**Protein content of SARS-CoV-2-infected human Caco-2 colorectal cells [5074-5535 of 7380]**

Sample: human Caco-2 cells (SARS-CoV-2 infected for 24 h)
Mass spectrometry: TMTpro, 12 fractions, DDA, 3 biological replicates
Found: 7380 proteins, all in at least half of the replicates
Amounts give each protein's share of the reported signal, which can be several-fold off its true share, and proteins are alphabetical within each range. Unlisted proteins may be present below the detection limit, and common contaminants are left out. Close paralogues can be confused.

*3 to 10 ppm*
Gene	Protein id	Matched species
8	P0DTC8	Severe acute respiratory syndrome coronavirus 2
ABRAXAS1	Q6UWZ7	Homo sapiens
ACYP1	P07311	Homo sapiens
ADCY6	O43306	Homo sapiens
AHCYL2	Q96HN2	Homo sapiens
AHR	P35869	Homo sapiens
AJUBA	Q96IF1	Homo sapiens
AKAP5	P24588	Homo sapiens
ALAS1	P13196	Homo sapiens
ALPG	P10696	Homo sapiens
ANAPC4	Q9UJX5	Homo sapiens
ANKRD27	Q96NW4	Homo sapiens
AP4E1	Q9UPM8	Homo sapiens
AP5Z1	O43299	Homo sapiens
APOBEC3C	Q9NRW3	Homo sapiens
ARAF	P10398	Homo sapiens
ARG2	P78540	Homo sapiens
ARHGAP21	Q5T5U3	Homo sapiens
ARHGAP23	Q9P227	Homo sapiens
ARHGEF10	O15013	Homo sapiens
ARHGEF11	O15085	Homo sapiens
ARID4A	P29374	Homo sapiens
ARMC9	Q7Z3E5	Homo sapiens
ARPP19	P56211	Homo sapiens
ASXL2	Q76L83	Homo sapiens
ATAD5	Q96QE3	Homo sapiens
ATG13	O75143	Homo sapiens
ATP8B1	O43520	Homo sapiens
ATXN1L	P0C7T5	Homo sapiens
ATXN3	P54252	Homo sapiens
ATXN7L3B	Q96GX2	Homo sapiens
AVL9	Q8NBF6	Homo sapiens
B3GALT6	Q96L58	Homo sapiens
B4GALT7	Q9UBV7	Homo sapiens
BAG1	Q99933	Homo sapiens
BMP2K	Q9NSY1	Homo sapiens
BORCS6	Q96GS4	Homo sapiens
BRD3	Q15059	Homo sapiens
BSPRY	Q5W0U4	Homo sapiens
BUB1B	O60566	Homo sapiens
C18orf32	Q8TCD1	Homo sapiens
C19orf47	Q8N9M1	Homo sapiens
CA13	Q8N1Q1	Homo sapiens
CAAP1	Q9H8G2	Homo sapiens
CABIN1	Q9Y6J0	Homo sapiens
CACTIN	Q8WUQ7	Homo sapiens
CAMSAP2	Q08AD1	Homo sapiens
CARNMT1	Q8N4J0	Homo sapiens
CASKIN2	Q8WXE0	Homo sapiens
CASP9	P55211	Homo sapiens
CASTOR2	A6NHX0	Homo sapiens
CAV2	P51636	Homo sapiens
CCDC127	Q96BQ5	Homo sapiens
CCDC59	Q9P031	Homo sapiens
CCDC88A	Q3V6T2	Homo sapiens
CCDC88C	Q9P219	Homo sapiens
CCDC90B	Q9GZT6	Homo sapiens
CCNC	P24863	Homo sapiens
CDC42BPG	Q6DT37	Homo sapiens
CDK16	Q00536	Homo sapiens
CDR2L	Q86X02	Homo sapiens
CDS1	Q92903	Homo sapiens
CDS2	O95674	Homo sapiens
CEACAM6	P40199	Homo sapiens
CEBPB	P17676	Homo sapiens
CEBPG	P53567	Homo sapiens
CELSR1	Q9NYQ6	Homo sapiens
CENPC	Q03188	Homo sapiens
CEP250	Q9BV73	Homo sapiens
CEP41	Q9BYV8	Homo sapiens
CEP76	Q8TAP6	Homo sapiens
CFAP298	P57076	Homo sapiens
CHD6	Q8TD26	Homo sapiens
CHMP6	Q96FZ7	Homo sapiens
CHRAC1	Q9NRG0	Homo sapiens
CIAO2B	Q9Y3D0	Homo sapiens
CIB1	Q99828	Homo sapiens
CIR1	Q86X95	Homo sapiens
CLCN3	P51790	Homo sapiens
CLEC16A	Q2KHT3	Homo sapiens
CLN6	Q9NWW5	Homo sapiens
CMC1	Q7Z7K0	Homo sapiens
COA1	Q9GZY4	Homo sapiens
COBLL1	Q53SF7	Homo sapiens
COCH	O43405	Homo sapiens
COMMD5	Q9GZQ3	Homo sapiens
COQ7	Q99807	Homo sapiens
COQ8A	Q8NI60	Homo sapiens
CORO7	P57737	Homo sapiens
CPNE2	Q96FN4	Homo sapiens
CUL7	Q14999	Homo sapiens
CXXC1	Q9P0U4	Homo sapiens
DCAF16	Q9NXF7	Homo sapiens
DCAF6	Q58WW2	Homo sapiens
DCAF8	Q5TAQ9	Homo sapiens
DCP1B	Q8IZD4	Homo sapiens
DCP2	Q8IU60	Homo sapiens
DCTN5	Q9BTE1	Homo sapiens
DDX59	Q5T1V6	Homo sapiens
DENND11	A4D1U4	Homo sapiens
DENND4C	Q5VZ89	Homo sapiens
DGKA	P23743	Homo sapiens
DHRSX	Q8N5I4	Homo sapiens
DHX32	Q7L7V1	Homo sapiens
DIS3L2	Q8IYB7	Homo sapiens
DLG5	Q8TDM6	Homo sapiens
DNAJC25	Q9H1X3	Homo sapiens
DNMBP	Q6XZF7	Homo sapiens
DPP8	Q6V1X1	Homo sapiens
ELOVL5	Q9NYP7	Homo sapiens
EMSY	Q7Z589	Homo sapiens
ENO3	P13929	Homo sapiens
ENPP1	P22413	Homo sapiens
ETV6	P41212	Homo sapiens
EXOG	Q9Y2C4	Homo sapiens
FAM135A	Q9P2D6	Homo sapiens
FAM8A1	Q9UBU6	Homo sapiens
FBLN1	P23142	Homo sapiens
FBXL20	Q96IG2	Homo sapiens
FBXO28	Q9NVF7	Homo sapiens
FBXO38	Q6PIJ6	Homo sapiens
FBXO6	Q9NRD1	Homo sapiens
FBXW11	Q9UKB1	Homo sapiens
FCF1	Q9Y324	Homo sapiens
FCSK	Q8N0W3	Homo sapiens
FGFR2	P21802	Homo sapiens
FKBPL	Q9UIM3	Homo sapiens
FKRP	Q9H9S5	Homo sapiens
FLCN	Q8NFG4	Homo sapiens
FLYWCH2	Q96CP2	Homo sapiens
FNBP1	Q96RU3	Homo sapiens
FTSJ1	Q9UET6	Homo sapiens
GALT	P07902	Homo sapiens
GCFC2	P16383	Homo sapiens
GDA	Q9Y2T3	Homo sapiens
GDAP2	Q9NXN4	Homo sapiens
GEMIN8	Q9NWZ8	Homo sapiens
GGA2	Q9UJY4	Homo sapiens
GGA3	Q9NZ52	Homo sapiens
GGT7	Q9UJ14	Homo sapiens
GID8	Q9NWU2	Homo sapiens
GK	P32189	Homo sapiens
GNG12	Q9UBI6	Homo sapiens
GPAM	Q9HCL2	Homo sapiens
GPRC5B	Q9NZH0	Homo sapiens
GRK6	P43250	Homo sapiens
GRPEL2	Q8TAA5	Homo sapiens
GSPT2	Q8IYD1	Homo sapiens
HAUS6	Q7Z4H7	Homo sapiens
HAX1	O00165	Homo sapiens
HINT3	Q9NQE9	Homo sapiens
HJURP	Q8NCD3	Homo sapiens
HLA-H	P01893	Homo sapiens
HLCS	P50747	Homo sapiens
HMG20B	Q9P0W2	Homo sapiens
HPS5	Q9UPZ3	Homo sapiens
HSCB	Q8IWL3	Homo sapiens
HSF1	Q00613	Homo sapiens
HSP90AA2P	Q14568	Homo sapiens
HSPB8	Q9UJY1	Homo sapiens
HYPK	Q9NX55	Homo sapiens
IFI30	P13284	Homo sapiens
IFI35	P80217	Homo sapiens
IL17RA	Q96F46	Homo sapiens
INPP5A	Q14642	Homo sapiens
INPP5F	Q9Y2H2	Homo sapiens
INTS2	Q9H0H0	Homo sapiens
ISCA1	Q9BUE6	Homo sapiens
ISG20	Q96AZ6	Homo sapiens
ITGA5	P08648	Homo sapiens
KATNA1	O75449	Homo sapiens
KCT2	Q8NC54	Homo sapiens
KHDC4	Q7Z7F0	Homo sapiens
KIAA1143	Q96AT1	Homo sapiens
KIF1B	O60333	Homo sapiens
KIF20B	Q96Q89	Homo sapiens
KLC3	Q6P597	Homo sapiens
KLHL7	Q8IXQ5	Homo sapiens
KLK6	Q92876	Homo sapiens
KMT2B	Q9UMN6	Homo sapiens
LCMT1	Q9UIC8	Homo sapiens
LCOR	Q96JN0	Homo sapiens
LETMD1	Q6P1Q0	Homo sapiens
LPCAT2	Q7L5N7	Homo sapiens
LPCAT4	Q643R3	Homo sapiens
LPIN2	Q92539	Homo sapiens
LRCH4	O75427	Homo sapiens
LRP10	Q7Z4F1	Homo sapiens
LRRC8E	Q6NSJ5	Homo sapiens
LSM1	O15116	Homo sapiens
LTBP1	Q14766	Homo sapiens
LTBR	P36941	Homo sapiens
LXN	Q9BS40	Homo sapiens
LYPD3	O95274	Homo sapiens
LYRM7	Q5U5X0	Homo sapiens
LZTS2	Q9BRK4	Homo sapiens
MACROD1	Q9BQ69	Homo sapiens
MAFF	Q9ULX9	Homo sapiens
MALT1	Q9UDY8	Homo sapiens
MAN1A2	O60476	Homo sapiens
MAOA	P21397	Homo sapiens
MAP2K6	P52564	Homo sapiens
MAP3K1	Q13233	Homo sapiens
MARCHF5	Q9NX47	Homo sapiens
MBD1	Q9UIS9	Homo sapiens
MCRS1	Q96EZ8	Homo sapiens
ME3	Q16798	Homo sapiens
METTL2B	Q6P1Q9	Homo sapiens
MFSD10	Q14728	Homo sapiens
MFSD4B	Q5TF39	Homo sapiens
MGRN1	O60291	Homo sapiens
MICA	Q29983	Homo sapiens
MICAL1	Q8TDZ2	Homo sapiens
MIEF1	Q9NQG6	Homo sapiens
MIER1	Q8N108	Homo sapiens
MLLT3	P42568	Homo sapiens
MON1B	Q7L1V2	Homo sapiens
MPG	P29372	Homo sapiens
MPZL2	O60487	Homo sapiens
MRGBP	Q9NV56	Homo sapiens
MRM1	Q6IN84	Homo sapiens
MRPS14	O60783	Homo sapiens
MRTFB	Q9ULH7	Homo sapiens
MT-ND5	P03915	Homo sapiens
MTARC2	Q969Z3	Homo sapiens
MTERF4	Q7Z6M4	Homo sapiens
MTM1	Q13496	Homo sapiens
MTMR9	Q96QG7	Homo sapiens
MYO5C	Q9NQX4	Homo sapiens
NAA20	P61599	Homo sapiens
NAT14	Q8WUY8	Homo sapiens
NBEAL1	Q6ZS30	Homo sapiens
NCOA6	Q14686	Homo sapiens
NDRG1	Q92597	Homo sapiens
NDST1	P52848	Homo sapiens
NDUFAF1	Q9Y375	Homo sapiens
NECAP2	Q9NVZ3	Homo sapiens
NFYB	P25208	Homo sapiens
NGRN	Q9NPE2	Homo sapiens
NHLRC2	Q8NBF2	Homo sapiens
NISCH	Q9Y2I1	Homo sapiens
NKIRAS2	Q9NYR9	Homo sapiens
NME7	Q9Y5B8	Homo sapiens
NMI	Q13287	Homo sapiens
NMRAL1	Q9HBL8	Homo sapiens
NOMO1	Q15155	Homo sapiens
NOTCH2	Q04721	Homo sapiens
NR3C1	P04150	Homo sapiens
NRDE2	Q9H7Z3	Homo sapiens
NSMAF	Q92636	Homo sapiens
NUDT8	Q8WV74	Homo sapiens
NXT1	Q9UKK6	Homo sapiens
ORC6	Q9Y5N6	Homo sapiens
OSBPL1A	Q9BXW6	Homo sapiens
OSGEP	Q9NPF4	Homo sapiens
OXR1	Q8N573	Homo sapiens
PAIP2	Q9BPZ3	Homo sapiens
PAK6	Q9NQU5	Homo sapiens
PALLD	Q8WX93	Homo sapiens
PARS2	Q7L3T8	Homo sapiens
PATZ1	Q9HBE1	Homo sapiens
PAXIP1	Q6ZW49	Homo sapiens
PCNT	O95613	Homo sapiens
PDCL	Q13371	Homo sapiens
PDE6D	O43924	Homo sapiens
PDGFRA	P16234	Homo sapiens
PDSS2	Q86YH6	Homo sapiens
PEDS1	A5PLL7	Homo sapiens
PEX19	P40855	Homo sapiens
PEX5	P50542	Homo sapiens
PFDN5	Q99471	Homo sapiens
PFKFB4	Q16877	Homo sapiens
PGGT1B	P53609	Homo sapiens
PHACTR4	Q8IZ21	Homo sapiens
PHF23	Q9BUL5	Homo sapiens
PHF8	Q9UPP1	Homo sapiens
PHKA2	P46019	Homo sapiens
PHRF1	Q9P1Y6	Homo sapiens
PI4KB	Q9UBF8	Homo sapiens
PICK1	Q9NRD5	Homo sapiens
PIK3CB	P42338	Homo sapiens
PIK3R2	O00459	Homo sapiens
PISD	Q9UG56	Homo sapiens
PKP1	Q13835	Homo sapiens
PLEKHA1	Q9HB21	Homo sapiens
PLXNA3	P51805	Homo sapiens
PLXNC1	O60486	Homo sapiens
POLB	P06746	Homo sapiens
POLR2I	P36954	Homo sapiens
POLR2J	P52435	Homo sapiens
POLR2M	P0CAP2	Homo sapiens
POLR3C	Q9BUI4	Homo sapiens
PON3	Q15166	Homo sapiens
POTEJ	P0CG39	Homo sapiens
PPP1R12C	Q9BZL4	Homo sapiens
PPP6R2	O75170	Homo sapiens
PRAF2	O60831	Homo sapiens
PRAG1	Q86YV5	Homo sapiens
PRKAB1	Q9Y478	Homo sapiens
PRKCG	P05129	Homo sapiens
PRKCZ	Q05513	Homo sapiens
PRR12	Q9ULL5	Homo sapiens
PRSS3	P35030	Homo sapiens
PTBP2	Q9UKA9	Homo sapiens
PTDSS2	Q9BVG9	Homo sapiens
PTGFRN	Q9P2B2	Homo sapiens
PTPRM	P28827	Homo sapiens
PUS10	Q3MIT2	Homo sapiens
PUS3	Q9BZE2	Homo sapiens
PUSL1	Q8N0Z8	Homo sapiens
PYGO2	Q9BRQ0	Homo sapiens
Q6ZSR9	Q6ZSR9	Homo sapiens
QSER1	Q2KHR3	Homo sapiens
RAB27B	O00194	Homo sapiens
RAB33B	Q9H082	Homo sapiens
RAB34	Q9BZG1	Homo sapiens
RAB38	P57729	Homo sapiens
RABGEF1	Q9UJ41	Homo sapiens
RAD17	O75943	Homo sapiens
RAD18	Q9NS91	Homo sapiens
RAD54B	Q9Y620	Homo sapiens
RAD54L2	Q9Y4B4	Homo sapiens
RAD9A	Q99638	Homo sapiens
RB1CC1	Q8TDY2	Homo sapiens
RBM15B	Q8NDT2	Homo sapiens
RBSN	Q9H1K0	Homo sapiens
RC3H1	Q5TC82	Homo sapiens
RFX1	P22670	Homo sapiens
RGN	Q15493	Homo sapiens
RHOF	Q9HBH0	Homo sapiens
RIOK2	Q9BVS4	Homo sapiens
RIPOR1	Q6ZS17	Homo sapiens
RMC1	Q96DM3	Homo sapiens
RNASEH1	O60930	Homo sapiens
RNF14	Q9UBS8	Homo sapiens
RNF185	Q96GF1	Homo sapiens
RNF2	Q99496	Homo sapiens
RPUSD2	Q8IZ73	Homo sapiens
RPUSD3	Q6P087	Homo sapiens
RRAGA	Q7L523	Homo sapiens
RSBN1L	Q6PCB5	Homo sapiens
RSRC2	Q7L4I2	Homo sapiens
RUSC1	Q9BVN2	Homo sapiens
SAMD4B	Q5PRF9	Homo sapiens
SAMD9	Q5K651	Homo sapiens
SAP30	O75446	Homo sapiens
SEC11C	Q9BY50	Homo sapiens
SEC22A	Q96IW7	Homo sapiens
SEC61A2	Q9H9S3	Homo sapiens
SEL1L3	Q68CR1	Homo sapiens
SELENBP1	Q13228	Homo sapiens
SENP3	Q9H4L4	Homo sapiens
SERINC3	Q13530	Homo sapiens
SETD7	Q8WTS6	Homo sapiens
SETDB1	Q15047	Homo sapiens
SGSH	P51688	Homo sapiens
SH3YL1	Q96HL8	Homo sapiens
SIRT2	Q8IXJ6	Homo sapiens
SLC25A19	Q9HC21	Homo sapiens
SLC27A1	Q6PCB7	Homo sapiens
SLC39A8	Q9C0K1	Homo sapiens
SLC5A6	Q9Y289	Homo sapiens
SLC7A2	P52569	Homo sapiens
SLC7A8	Q9UHI5	Homo sapiens
SLC9A1	P19634	Homo sapiens
SLC9A6	Q92581	Homo sapiens
SMAD2	Q15796	Homo sapiens
SMAD3	P84022	Homo sapiens
SMG6	Q86US8	Homo sapiens
SNIP1	Q8TAD8	Homo sapiens
SNX14	Q9Y5W7	Homo sapiens
SNX15	Q9NRS6	Homo sapiens
SP100	P23497	Homo sapiens
SP110	Q9HB58	Homo sapiens
SPAG5	Q96R06	Homo sapiens
SREBF2	Q12772	Homo sapiens
SRGAP2	O75044	Homo sapiens
SRXN1	Q9BYN0	Homo sapiens
STIM2	Q9P246	Homo sapiens
STX17	P56962	Homo sapiens
STX8	Q9UNK0	Homo sapiens
SULT1A4	P0DMN0	Homo sapiens
SUPT7L	O94864	Homo sapiens
SYF2	O95926	Homo sapiens
SYNGR1	O43759	Homo sapiens
SYNPO	Q8N3V7	Homo sapiens
SYTL2	Q9HCH5	Homo sapiens
TAF5	Q15542	Homo sapiens
TBC1D10A	Q9BXI6	Homo sapiens
TBC1D10B	Q4KMP7	Homo sapiens
TBC1D17	Q9HA65	Homo sapiens
TBCC	Q15814	Homo sapiens
TCEA3	O75764	Homo sapiens
TENM3	Q9P273	Homo sapiens
THAP12	O43422	Homo sapiens
TIMM10	P62072	Homo sapiens
TIMM17A	Q99595	Homo sapiens
TK2	O00142	Homo sapiens
TM7SF3	Q9NS93	Homo sapiens
TMA16	Q96EY4	Homo sapiens
TMEM126B	Q8IUX1	Homo sapiens
TMEM186	Q96B77	Homo sapiens
TMEM38A	Q9H6F2	Homo sapiens
TMEM51	Q9NW97	Homo sapiens
TMEM65	Q6PI78	Homo sapiens
TMT1A	Q9H8H3	Homo sapiens
TOM1L2	Q6ZVM7	Homo sapiens
TRAPPC8	Q9Y2L5	Homo sapiens
TRIM16	O95361	Homo sapiens
TRIO	O75962	Homo sapiens
TRMU	O75648	Homo sapiens
TSC22D2	O75157	Homo sapiens
TSPAN15	O95858	Homo sapiens
TSPAN4	O14817	Homo sapiens
TSR3	Q9UJK0	Homo sapiens
TTC5	Q8N0Z6	Homo sapiens
TTPAL	Q9BTX7	Homo sapiens
TTYH3	Q9C0H2	Homo sapiens
TUBB4A	P04350	Homo sapiens
TXNDC11	Q6PKC3	Homo sapiens
TYW1	Q9NV66	Homo sapiens
UBE2E2	Q96LR5	Homo sapiens
UBE2G1	P62253	Homo sapiens
UBE2J2	Q8N2K1	Homo sapiens
UBN1	Q9NPG3	Homo sapiens
UBR1	Q8IWV7	Homo sapiens
UGT1A10	Q9HAW8	Homo sapiens
UNC119	Q13432	Homo sapiens
USP16	Q9Y5T5	Homo sapiens
USP30	Q70CQ3	Homo sapiens
USP4	Q13107	Homo sapiens
VKORC1	Q9BQB6	Homo sapiens
VMA22	Q96NT0	Homo sapiens
VPS37A	Q8NEZ2	Homo sapiens
VPS37B	Q9H9H4	Homo sapiens
VPS41	P49754	Homo sapiens
VPS72	Q15906	Homo sapiens
VPS8	Q8N3P4	Homo sapiens
VWA1	Q6PCB0	Homo sapiens
WASHC2A	Q641Q2	Homo sapiens
WBP2	Q969T9	Homo sapiens
WDR7	Q9Y4E6	Homo sapiens
WDR81	Q562E7	Homo sapiens
WDR83	Q9BRX9	Homo sapiens
XAGE2	Q96GT9	Homo sapiens
XIAP	P98170	Homo sapiens
XPO4	Q9C0E2	Homo sapiens
XYLT2	Q9H1B5	Homo sapiens
YEATS2	Q9ULM3	Homo sapiens
YJU2	Q9BW85	Homo sapiens
ZBTB11	O95625	Homo sapiens
ZDHHC20	Q5W0Z9	Homo sapiens
ZFC3H1	O60293	Homo sapiens
ZHX3	Q9H4I2	Homo sapiens
ZNF280C	Q8ND82	Homo sapiens
ZNF281	Q9Y2X9	Homo sapiens
ZNF384	Q8TF68	Homo sapiens
ZNF385A	Q96PM9	Homo sapiens
ZNF579	Q8NAF0	Homo sapiens
ZNF652	Q9Y2D9	Homo sapiens
ZNF703	Q9H7S9	Homo sapiens
ZNF768	Q9H5H4	Homo sapiens